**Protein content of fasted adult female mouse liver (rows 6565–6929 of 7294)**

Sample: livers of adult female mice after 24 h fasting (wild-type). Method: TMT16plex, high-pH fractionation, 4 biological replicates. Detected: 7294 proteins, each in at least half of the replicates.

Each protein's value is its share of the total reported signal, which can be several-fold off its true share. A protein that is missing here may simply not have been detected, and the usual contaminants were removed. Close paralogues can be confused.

Yju2 – Splicing factor YJU2 — 8.2 ppm
Cep350 – Centrosome-associated protein 350 — 8.2 ppm
F7 – Coagulation factor VII — 8.2 ppm
Stx11 – Syntaxin-11 — 8.2 ppm
Lama2 – Laminin subunit alpha-2 — 8.1 ppm
Slc6a6 – Sodium- and chloride-dependent taurine transporter — 8.1 ppm
Mup17 – Major urinary protein 17 — 8.1 ppm
Mbd1 – Methyl-CpG-binding domain protein 1 — 8.1 ppm
Cd44 – CD44 antigen — 8.1 ppm
B4gat1 – Beta-1,4-glucuronyltransferase 1 — 8.1 ppm
Cttnbp2nl – CTTNBP2 N-terminal-like protein — 8.1 ppm
Atp13a2 – Polyamine-transporting ATPase 13A2 — 8.1 ppm
Smug1 – Single-strand selective monofunctional uracil DNA glycosylase — 8.1 ppm
Hbp1 – HMG box-containing protein 1 — 8.1 ppm
Rbms2 – RNA-binding motif, single-stranded-interacting protein 2 — 8.1 ppm
Zfx/Znf711 – Zinc finger X-chromosomal protein — 8.1 ppm
Mpv17l – Mpv17-like protein — 8.1 ppm
Tsku – Tsukushi — 8.1 ppm
Ppic – Peptidyl-prolyl cis-trans isomerase C — 8 ppm
Rspry1 – RING finger and SPRY domain-containing protein 1 — 8 ppm
Knop1 – Lysine-rich nucleolar protein 1 — 8 ppm
Fnbp4 – Formin-binding protein 4 — 8 ppm
Jmy – Junction-mediating and -regulatory protein — 8 ppm
Traf2 – TNF receptor-associated factor 2 — 8 ppm
Tifa – TRAF-interacting protein with FHA domain-containing protein A — 8 ppm
Trp53i11 – Tumor protein p53-inducible protein 11 — 8 ppm
Ppm1h/Ppm1j – Protein phosphatase 1H — 8 ppm
Bloc1s3 – Biogenesis of lysosome-related organelles complex 1 subunit 3 — 8 ppm
Lyrm7 – Complex III assembly factor LYRM7 — 8 ppm
Prmt6 – Protein arginine N-methyltransferase 6 — 7.9 ppm
Znf143 – Zinc finger protein 143 — 7.9 ppm
Ppp2r5c – Serine/threonine-protein phosphatase 2A 56 kDa regulatory subunit gamma isoform — 7.9 ppm
Btbd7 – BTB/POZ domain-containing protein 7 — 7.9 ppm
Cd63 – CD63 antigen — 7.9 ppm
Wwp1 – NEDD4-like E3 ubiquitin-protein ligase WWP1 — 7.9 ppm
Msl2 – E3 ubiquitin-protein ligase MSL2 — 7.9 ppm
Ghr – Growth hormone receptor — 7.9 ppm
Shprh – E3 ubiquitin-protein ligase SHPRH — 7.9 ppm
Kif16b – Kinesin-like protein KIF16B — 7.9 ppm
Znf865 – Zinc finger protein 865 — 7.9 ppm
Khdrbs3 – KH domain-containing, RNA-binding, signal transduction-associated protein 3 — 7.9 ppm
Arid4a – AT-rich interactive domain-containing protein 4A — 7.9 ppm
Gtpbp6 – Putative GTP-binding protein 6 — 7.8 ppm
Dnajc12 – DnaJ homolog subfamily C member 12 — 7.8 ppm
Adgrf5 – Adhesion G protein-coupled receptor F5 — 7.8 ppm
Trappc14 – Trafficking protein particle complex subunit 14 — 7.8 ppm
Sash1 – SAM and SH3 domain-containing protein 1 — 7.8 ppm
Zdhhc20 – Palmitoyltransferase ZDHHC20 — 7.8 ppm
Trim26 – Tripartite motif-containing protein 26 — 7.8 ppm
Saa1 – Serum amyloid A-1 protein — 7.8 ppm
Mlh1 – DNA mismatch repair protein Mlh1 — 7.8 ppm
Ccl9 – C-C motif chemokine 9 — 7.8 ppm
Alpl – Alkaline phosphatase, tissue-nonspecific isozyme — 7.8 ppm
Slc19a2 – Thiamine transporter 1 — 7.8 ppm
Arap2 – Arf-GAP with Rho-GAP domain, ANK repeat and PH domain-containing protein 2 — 7.8 ppm
Higd1a – HIG1 domain family member 1A, mitochondrial — 7.8 ppm
COA4 – Cytochrome c oxidase assembly factor 4 homolog, mitochondrial — 7.7 ppm
Pop5 – Ribonuclease P/MRP protein subunit POP5 — 7.7 ppm
Rbm45 – RNA-binding protein 45 — 7.7 ppm
Tsen34 – tRNA-splicing endonuclease subunit Sen34 — 7.7 ppm
Rftn1 – Raftlin — 7.7 ppm
Vgll4 – Transcription cofactor vestigial-like protein 4 — 7.7 ppm
Def8 – Differentially expressed in FDCP 8 — 7.7 ppm
Cfap36 – Cilia- and flagella-associated protein 36 — 7.7 ppm
Sgf29 – SAGA-associated factor 29 — 7.7 ppm
Fntb – Protein farnesyltransferase subunit beta — 7.7 ppm
Cdc14b – Dual specificity protein phosphatase CDC14B — 7.7 ppm
Slfn5 – Schlafen family member 5 — 7.7 ppm
Sdad1 – Protein SDA1 homolog — 7.6 ppm
Ighv14-2 – Immunoglobulin heavy variable 14-2 — 7.6 ppm
Elp5 – Elongator complex protein 5 — 7.6 ppm
Nrp2 – Neuropilin-2 — 7.6 ppm
Tmem41a – Transmembrane protein 41A — 7.6 ppm
Bmpr2 – Bone morphogenetic protein receptor type-2 — 7.6 ppm
Usp36 – Ubiquitin carboxyl-terminal hydrolase 36 — 7.6 ppm
Shq1/Suclg2 – Protein SHQ1 homolog — 7.6 ppm
Vsir – V-type immunoglobulin domain-containing suppressor of T-cell activation — 7.6 ppm
Wbp4 – WW domain-binding protein 4 — 7.6 ppm
Ddx19b – RNA helicase — 7.6 ppm
Mrpl51 – Large ribosomal subunit protein mL51 — 7.6 ppm
Serinc1 – Serine incorporator 1 — 7.6 ppm
Mak16 – Protein MAK16 homolog — 7.5 ppm
rp9 – Retinitis pigmentosa 9 protein homolog — 7.5 ppm
Ankrd13a – Ankyrin repeat domain-containing protein 13A — 7.5 ppm
Gxylt1 – Glucoside xylosyltransferase 1 — 7.5 ppm
Cbll1 – E3 ubiquitin-protein ligase Hakai — 7.5 ppm
Ctu1 – Cytoplasmic tRNA 2-thiolation protein 1 — 7.5 ppm
Ncoa4 – Nuclear receptor coactivator 4 — 7.5 ppm
Alg6 – Dolichyl pyrophosphate Man9GlcNAc2 alpha-1,3-glucosyltransferase — 7.5 ppm
Rab3a – Ras-related protein Rab-3A — 7.5 ppm
Rif1 – Telomere-associated protein RIF1 — 7.5 ppm
Dnah9 – Dynein, axonemal, heavy chain 9 — 7.5 ppm
Hdac3 – Histone deacetylase 3 — 7.5 ppm
Rab31 – Ras-related protein Rab-31 — 7.5 ppm
Serpina11 – Serpin A11 — 7.5 ppm
Spp1 – Osteopontin — 7.5 ppm
Trim3 – Tripartite motif-containing protein 3 — 7.5 ppm
Nebl – LIM zinc-binding domain-containing Nebulette — 7.5 ppm
Nlrp12 – NACHT, LRR and PYD domains-containing protein 12 — 7.5 ppm
Gmip – GEM-interacting protein — 7.5 ppm
Nr1h4 – Bile acid receptor — 7.4 ppm
Mindy3 – Ubiquitin carboxyl-terminal hydrolase MINDY-3 — 7.4 ppm
Adat2 – tRNA-specific adenosine deaminase 2 — 7.4 ppm
Dop1a – Protein DOP1A — 7.4 ppm
Cep135 – Centrosomal protein of 135 kDa — 7.4 ppm
Actr8 – Actin-related protein 8 — 7.4 ppm
Rap2a – Ras-related protein Rap-2a — 7.4 ppm
Smtn – Smoothelin — 7.4 ppm
Sdc2 – Syndecan-2 — 7.4 ppm
Foxp1 – Forkhead box protein P1 — 7.4 ppm
Apon – Apolipoprotein N — 7.4 ppm
Tmod1 – Tropomodulin-1 — 7.4 ppm
Btbd1 – BTB/POZ domain-containing protein 1 — 7.4 ppm
Mob3a – MOB kinase activator 3A — 7.4 ppm
Alkbh7 – Alpha-ketoglutarate-dependent dioxygenase alkB homolog 7, mitochondrial — 7.3 ppm
Tbc1d23 – TBC1 domain family member 23 — 7.3 ppm
Gpnmb – Transmembrane glycoprotein NMB — 7.3 ppm
Mrpl33 – Large ribosomal subunit protein bL33m — 7.3 ppm
Arl6 – ADP-ribosylation factor-like protein 6 — 7.3 ppm
Eri1 – 3'-5' exoribonuclease 1 — 7.3 ppm
Ptprcap – Protein tyrosine phosphatase receptor type C-associated protein — 7.3 ppm
Cbx4 – E3 SUMO-protein ligase CBX4 — 7.3 ppm
Pja2 – E3 ubiquitin-protein ligase Praja-2 — 7.3 ppm
Adcy6/Adcy5 – Adenylate cyclase type 6 — 7.3 ppm
Coa5 – Cytochrome c oxidase assembly factor 5 — 7.3 ppm
Arl15 – ADP-ribosylation factor-like protein 15 — 7.2 ppm
Lmbrd1 – Lysosomal cobalamin transport escort protein LMBD1 — 7.2 ppm
Pdlim2 – PDZ and LIM domain protein 2 — 7.2 ppm
Cmc1 – COX assembly mitochondrial protein homolog — 7.2 ppm
Mrps21 – Small ribosomal subunit protein bS21m — 7.2 ppm
Cd48 – CD48 antigen — 7.2 ppm
Exosc1 – Exosome complex component CSL4 — 7.2 ppm
Nudt1 – Oxidized purine nucleoside triphosphate hydrolase — 7.2 ppm
Baz1a – Bromodomain adjacent to zinc finger domain protein 1A — 7.2 ppm
Katnb1 – Katanin p80 WD40 repeat-containing subunit B1 — 7.2 ppm
Cdk2ap2/Cdk2ap1 – Cyclin-dependent kinase 2-associated protein 2 — 7.2 ppm
Zmiz2 – Zinc finger MIZ domain-containing protein 2 — 7.2 ppm
Ube2e2 – Ubiquitin-conjugating enzyme E2 E2 — 7.2 ppm
Hat1 – Histone acetyltransferase type B catalytic subunit — 7.2 ppm
Slu7 – Pre-mRNA-splicing factor SLU7 — 7.2 ppm
Igsf11 – Immunoglobulin superfamily member 11 — 7.2 ppm
Nxn – Nucleoredoxin — 7.1 ppm
Tdp1 – Tyrosyl-DNA phosphodiesterase 1 — 7.1 ppm
Atg101 – Autophagy-related protein 101 — 7.1 ppm
Zfp825 – Zinc finger protein 825 — 7.1 ppm
Galnt11 – Polypeptide N-acetylgalactosaminyltransferase 11 — 7.1 ppm
Gm7694 – Predicted gene 7694 — 7.1 ppm
Nhsl1 – NHS-like protein 1 — 7.1 ppm
Rassf1 – Ras association domain-containing protein 1 — 7.1 ppm
Ndufb1 – NADH dehydrogenase [ubiquinone] 1 beta subcomplex subunit 1 — 7.1 ppm
Nufip1 – FMR1-interacting protein NUFIP1 — 7.1 ppm
Phf11 – PHD finger protein 11 — 7.1 ppm
Mkrn2 – E3 ubiquitin-protein ligase makorin-2 — 7.1 ppm
Tfb2m – Dimethyladenosine transferase 2, mitochondrial — 7 ppm
Mbtps2 – Membrane-bound transcription factor site-2 protease — 7 ppm
Coro2a – Coronin-2A — 7 ppm
Med18 – Mediator of RNA polymerase II transcription subunit 18 — 7 ppm
Efemp2 – EGF-containing fibulin-like extracellular matrix protein 2 — 7 ppm
Cpa4/Cpa2 – Carboxypeptidase A4 — 7 ppm
Etfbkmt – Electron transfer flavoprotein beta subunit lysine methyltransferase — 7 ppm
H2-Eb1 – H-2 class II histocompatibility antigen, I-A beta chain — 7 ppm
Arhgap4 – Rho GTPase activating protein 4 — 7 ppm
Dimt1 – Dimethyladenosine transferase — 7 ppm
Rnf26 – E3 ubiquitin-protein ligase RNF26 — 7 ppm
Kmt2c – Histone-lysine N-methyltransferase 2C — 7 ppm
Misp – Mitotic interactor and substrate of PLK1 — 7 ppm
Smad3 – Mothers against decapentaplegic homolog 3 — 7 ppm
Tmed3 – Transmembrane emp24 domain-containing protein 3 — 7 ppm
Yipf6 – Protein YIPF6 — 6.9 ppm
Unc93b1 – Protein unc-93 homolog B1 — 6.9 ppm
Cpne8/Cpne5 – Copine-8 — 6.9 ppm
Rimoc1 – RAB7A-interacting MON1-CCZ1 complex subunit 1 — 6.9 ppm
Wdsub1 – WD repeat, SAM and U-box domain-containing protein 1 — 6.9 ppm
Slc30a6 – Zinc transporter 6 — 6.9 ppm
Atrnl1 – Attractin-like protein 1 — 6.8 ppm
Cyth3 – Cytohesin-3 — 6.8 ppm
Mdc1 – Mediator of DNA damage checkpoint protein 1 — 6.8 ppm
Hdac8 – Histone deacetylase 8 — 6.8 ppm
Ampd3 – AMP deaminase 3 — 6.8 ppm
Mpg – DNA-3-methyladenine glycosylase — 6.8 ppm
Ankrd11 – Ankyrin repeat domain-containing protein 11 — 6.8 ppm
Emp2 – Epithelial membrane protein 2 — 6.8 ppm
Agap1 – Arf-GAP with GTPase, ANK repeat and PH domain-containing protein 1 — 6.8 ppm
Mfsd8 – Major facilitator superfamily domain-containing protein 8 — 6.8 ppm
Dalrd3 – DALR anticodon-binding domain-containing protein 3 — 6.8 ppm
Itfg2 – KICSTOR complex protein ITFG2 — 6.8 ppm
Irf9 – Interferon regulatory factor 9 — 6.8 ppm
Tnfaip8l3 – Tumor necrosis factor alpha-induced protein 8-like protein 3 — 6.8 ppm
Fam20b – Glycosaminoglycan xylosylkinase — 6.7 ppm
Dolpp1 – Dolichyldiphosphatase 1 — 6.7 ppm
Trmt44 – Probable tRNA (uracil-O(2)-)-methyltransferase — 6.7 ppm
Leng9 – Leukocyte receptor cluster member 9 — 6.7 ppm
Yjefn3 – YjeF N-terminal domain-containing protein 3 — 6.7 ppm
Abcc1 – Multidrug resistance-associated protein 1 — 6.7 ppm
Irak2 – Interleukin-1 receptor-associated kinase-like 2 — 6.6 ppm
Phf20l1 – PHD finger protein 20-like protein 1 — 6.6 ppm
Ubash3b – Ubiquitin-associated and SH3 domain-containing protein B — 6.6 ppm
Slc35e1 – Solute carrier family 35 member E1 — 6.6 ppm
St3gal6 – Type 2 lactosamine alpha-2,3-sialyltransferase — 6.6 ppm
Ltbp1 – Latent-transforming growth factor beta-binding protein 1 — 6.6 ppm
Swi5 – DNA repair protein SWI5 homolog — 6.6 ppm
B4galt5 – Beta-1,4-galactosyltransferase 5 — 6.6 ppm
Dennd3 – DENN domain-containing protein 3 — 6.6 ppm
Hps6 – BLOC-2 complex member HPS6 — 6.6 ppm
Hif1an – Hypoxia-inducible factor 1-alpha inhibitor — 6.6 ppm
Calhm2 – Calcium homeostasis modulator protein 2 — 6.6 ppm
Cyp2u1 – Cytochrome P450 2U1 — 6.6 ppm
Rnf169 – E3 ubiquitin-protein ligase RNF169 — 6.6 ppm
Sergef – Secretion-regulating guanine nucleotide exchange factor — 6.6 ppm
Ddo – D-aspartate oxidase — 6.5 ppm
Shroom3 – Protein Shroom3 — 6.5 ppm
Rnf10 – E3 ubiquitin-protein ligase RNF10 — 6.5 ppm
Prdm2 – PR domain zinc finger protein 2 — 6.5 ppm
Irak3 – Interleukin-1 receptor-associated kinase 3 — 6.5 ppm
Mef2d/Mef2c – Myocyte-specific enhancer factor 2D — 6.5 ppm
Plekha3 – Pleckstrin homology domain-containing family A member 3 — 6.5 ppm
Rbck1 – RanBP-type and C3HC4-type zinc finger-containing protein 1 — 6.5 ppm
Crocc – Rootletin — 6.5 ppm
Plekhm1 – Pleckstrin homology domain-containing family M member 1 — 6.5 ppm
Unc13b – Protein unc-13 homolog B — 6.5 ppm
Pgcka1 – PDCD10 and GCKIII kinases-associated protein 1 — 6.5 ppm
Fam120b – Constitutive coactivator of peroxisome proliferator-activated receptor gamma — 6.5 ppm
Zgpat – Zinc finger CCCH-type with G patch domain-containing protein — 6.5 ppm
Lnx2 – Ligand of Numb protein X 2 — 6.5 ppm
Adgrl4 – Adhesion G protein-coupled receptor L4 — 6.5 ppm
Ppp1r1b – Protein phosphatase 1 regulatory subunit 1B — 6.5 ppm
Polg – DNA polymerase subunit gamma-1 — 6.4 ppm
Srfbp1 – Serum response factor-binding protein 1 — 6.4 ppm
Ncam1 – Neural cell adhesion molecule 1 — 6.4 ppm
Slc39a11 – Zinc transporter ZIP11 — 6.4 ppm
Ap4b1 – AP-4 complex subunit beta-1 — 6.4 ppm
Fut11 – GDP-fucose protein O-fucosyltransferase 4 — 6.4 ppm
Zc3h12c – Probable ribonuclease ZC3H12C — 6.4 ppm
Spcs3 – Signal peptidase complex subunit 3 — 6.4 ppm
Mphosph6 – M-phase phosphoprotein 6 — 6.4 ppm
Frmd4b – FERM domain-containing protein 4B — 6.4 ppm
Wwox – WW domain-containing oxidoreductase — 6.4 ppm
Myo5a – Unconventional myosin-Va — 6.3 ppm
B3galt6 – Beta-1,3-galactosyltransferase 6 — 6.3 ppm
Tada1 – Transcriptional adapter 1 — 6.3 ppm
Tmem147 – BOS complex subunit TMEM147 — 6.3 ppm
Ccpg1 – Cell cycle progression protein 1 — 6.3 ppm
Pcyox1l – Prenylcysteine oxidase 1-like — 6.3 ppm
Nle1 – Notchless protein homolog 1 — 6.3 ppm
Atg12 – Ubiquitin-like protein ATG12 — 6.3 ppm
Traf3 – TNF receptor-associated factor 3 — 6.3 ppm
P3h1 – Prolyl 3-hydroxylase 1 — 6.3 ppm
Rassf6 – Ras association domain-containing protein 6 — 6.3 ppm
Ecd – Protein ecdysoneless homolog — 6.3 ppm
Dph7 – Diphthine methyltransferase — 6.2 ppm
Ighv1-82 – Immunoglobulin heavy variable 1-82 — 6.2 ppm
Npr3 – Atrial natriuretic peptide receptor 3 — 6.2 ppm
Ankrd50 – Ankyrin repeat domain 50 — 6.2 ppm
Cnnm2 – Metal transporter CNNM2 — 6.2 ppm
Sirt1 – NAD-dependent protein deacetylase sirtuin-1 — 6.2 ppm
Mtfmt – Methionyl-tRNA formyltransferase, mitochondrial — 6.2 ppm
Mxra8 – Matrix remodeling-associated protein 8 — 6.2 ppm
Ctla2a – Protein CTLA-2-alpha — 6.2 ppm
Ksr1 – Kinase suppressor of Ras 1 — 6.2 ppm
Ttn – Titin — 6.2 ppm
Selenok – Selenoprotein K — 6.2 ppm
Lrrk2 – Leucine-rich repeat serine/threonine-protein kinase 2 — 6.2 ppm
Kbtbd2 – Kelch repeat and BTB domain-containing protein 2 — 6.2 ppm
Tcp11l2 – T-complex protein 11-like protein 2 — 6.2 ppm
Lacc1 – Purine nucleoside phosphorylase LACC1 — 6.2 ppm
Ppp1r16a – Protein phosphatase 1 regulatory subunit 16A — 6.2 ppm
Rps6ka4 – Ribosomal protein S6 kinase alpha-4 — 6.2 ppm
Fam241a – Uncharacterized protein FAM241A — 6.2 ppm
Klc2 – Kinesin light chain 2 — 6.1 ppm
Ifi207 – Interferon activated gene 207 — 6.1 ppm
Nme6 – Nucleoside diphosphate kinase 6 — 6.1 ppm
Fsaf1 – 40S small subunit processome assembly factor 1 — 6.1 ppm
Twnk – Twinkle mtDNA helicase — 6.1 ppm
Fkbp7 – Peptidyl-prolyl cis-trans isomerase FKBP7 — 6.1 ppm
Sdc4 – Syndecan-4 — 6.1 ppm
Trub1 – Pseudouridylate synthase TRUB1 — 6.1 ppm
Tbc1d4 – TBC1 domain family member 4 — 6.1 ppm
Bag4 – BAG family molecular chaperone regulator 4 — 6 ppm
Amy2a5 – Pancreatic alpha-amylase 2a5 — 6 ppm
Spns1 – Protein spinster homolog 1 — 6 ppm
Clcn4 – H(+)/Cl(-) exchange transporter 4 — 6 ppm
Tmem220 – Transmembrane protein 220 — 6 ppm
Clock – Circadian locomoter output cycles protein kaput — 6 ppm
Ptpn3 – Tyrosine-protein phosphatase non-receptor type 3 — 6 ppm
Cacna1a – Voltage-dependent P/Q-type calcium channel subunit alpha-1A — 6 ppm
Vamp4 – Vesicle-associated membrane protein 4 — 6 ppm
Uimc1 – BRCA1-A complex subunit RAP80 — 6 ppm
Gp5 – Platelet glycoprotein V — 6 ppm
Fcgr1 – High affinity immunoglobulin gamma Fc receptor I — 5.9 ppm
Ppp3cb – Serine/threonine-protein phosphatase 2B catalytic subunit beta isoform — 5.9 ppm
H2ac21 – Histone H2A type 2-B — 5.9 ppm
Wdcp – WD repeat and coiled-coil-containing protein — 5.9 ppm
Ank2 – Ankyrin-2 — 5.9 ppm
Mphosph10 – U3 small nucleolar ribonucleoprotein protein MPP10 — 5.9 ppm
Ear6 – Ear6 protein — 5.9 ppm
Fhl3 – Four and a half LIM domains protein 3 — 5.9 ppm
Smcr8 – Guanine nucleotide exchange protein SMCR8 — 5.9 ppm
Rps19bp1 – Active regulator of SIRT1 — 5.9 ppm
Rit1 – GTP-binding protein Rit1 — 5.8 ppm
Hbq1b – Globin d1 — 5.8 ppm
Hddc2 – 5'-deoxynucleotidase HDDC2 — 5.8 ppm
Coil – Coilin — 5.8 ppm
Gabarap – Gamma-aminobutyric acid receptor-associated protein — 5.8 ppm
Ccdc86 – Coiled-coil domain-containing protein 86 — 5.8 ppm
Rab23 – Ras-related protein Rab-23 — 5.8 ppm
Chpt1 – Cholinephosphotransferase 1 — 5.8 ppm
Sox5/Sox6 – Transcription factor SOX-5 — 5.8 ppm
Dnajb9 – DnaJ homolog subfamily B member 9 — 5.8 ppm
Usp48 – Ubiquitin carboxyl-terminal hydrolase 48 — 5.8 ppm
Ighv1-39 – Immunoglobulin heavy variable 1-39 — 5.8 ppm
Tmco4 – Transmembrane and coiled-coil domain-containing protein 4 — 5.7 ppm
Slc2a3 – Solute carrier family 2, facilitated glucose transporter member 3 — 5.7 ppm
Angptl4 – Angiopoietin-related protein 4 — 5.7 ppm
Dtnbp1 – Dysbindin — 5.7 ppm
Eef1akmt2 – EEF1A lysine methyltransferase 2 — 5.7 ppm
Fbh1 – F-box DNA helicase 1 — 5.7 ppm
C2 – Complement C2 — 5.7 ppm
Gemin2 – Gem-associated protein 2 — 5.7 ppm
Elf1 – ETS-related transcription factor Elf-1 — 5.7 ppm
Gfod1 – Glucose-fructose oxidoreductase domain-containing protein 1 — 5.7 ppm
Med20 – Mediator of RNA polymerase II transcription subunit 20 — 5.7 ppm
Cir1 – Corepressor interacting with RBPJ 1 — 5.7 ppm
Tbrg1 – Transforming growth factor beta regulator 1 — 5.6 ppm
Mllt1 – Btk-PH-domain binding protein — 5.6 ppm
Pik3r2 – Phosphatidylinositol 3-kinase regulatory subunit beta — 5.6 ppm
Pdk3 – [Pyruvate dehydrogenase (acetyl-transferring)] kinase isozyme 3, mitochondrial — 5.6 ppm
Loxl4 – Lysyl oxidase homolog 4 — 5.6 ppm
Fchsd1 – F-BAR and double SH3 domains protein 1 — 5.6 ppm
Ddx60 – DExD/H box helicase 60 — 5.6 ppm
Znf652 – Zinc finger protein 652 — 5.6 ppm
Ormdl1 – ORM1-like protein 1 — 5.6 ppm
Fdxacb1 – Ferredoxin-fold anticodon-binding domain-containing protein 1 homolog — 5.6 ppm
Epb41l4b – Band 4.1-like protein 4B — 5.6 ppm
Atxn1l – Ataxin-1-like — 5.5 ppm
Ctsg – Cathepsin G — 5.5 ppm
Rab27b – Ras-related protein Rab-27B — 5.5 ppm
Champ1 – Chromosome alignment-maintaining phosphoprotein 1 — 5.5 ppm
Nrxn1 – Neurexin-1 — 5.4 ppm
Atr – Serine/threonine-protein kinase ATR — 5.4 ppm
Aebp1 – Adipocyte enhancer-binding protein 1 — 5.4 ppm
F830016B08Rik – Interferon-gamma-inducible GTPase Ifgga4 protein — 5.4 ppm
Pof1b – Protein POF1B — 5.4 ppm
Pigb – GPI alpha-1,2-mannosyltransferase 3 — 5.4 ppm
Tppp3 – Tubulin polymerization-promoting protein family member 3 — 5.4 ppm
Taf11 – Transcription initiation factor TFIID subunit 11 — 5.4 ppm
Haus6 – HAUS augmin-like complex, subunit 6 — 5.4 ppm
Alg8 – Dolichyl pyrophosphate Glc1Man9GlcNAc2 alpha-1,3-glucosyltransferase — 5.4 ppm
Camk1d – Calcium/calmodulin-dependent protein kinase type 1D — 5.4 ppm
Eola1 – Protein EOLA1 — 5.4 ppm
Ttf1 – Transcription termination factor 1 — 5.4 ppm
Gid4 – Glucose-induced degradation protein 4 homolog — 5.4 ppm
Polr2i – DNA-directed RNA polymerase II subunit RPB9 — 5.4 ppm
Usp27x/Usp22 – Ubiquitin carboxyl-terminal hydrolase 27 — 5.4 ppm
Itm2c – Integral membrane protein 2C — 5.4 ppm
Plp2 – Proteolipid protein 2 — 5.4 ppm
Eif4enif1 – Eukaryotic translation initiation factor 4E transporter — 5.4 ppm
Taf5l – TAF5-like RNA polymerase II p300/CBP-associated factor-associated factor 65 kDa subunit 5L — 5.4 ppm
Rnf39 – Ring finger protein 39 — 5.3 ppm
Cdk17/Cdk16 – Cyclin-dependent kinase 17 — 5.3 ppm
Tmed8 – Protein TMED8 — 5.3 ppm
Mospd1 – Motile sperm domain-containing protein 1 — 5.3 ppm
Riok2 – Serine/threonine-protein kinase RIO2 — 5.3 ppm
Pola1 – DNA polymerase alpha catalytic subunit — 5.3 ppm
Mapk8 – Mitogen-activated protein kinase 8 — 5.3 ppm
Ag2 – Uncharacterized protein C11orf96 homolog — 5.2 ppm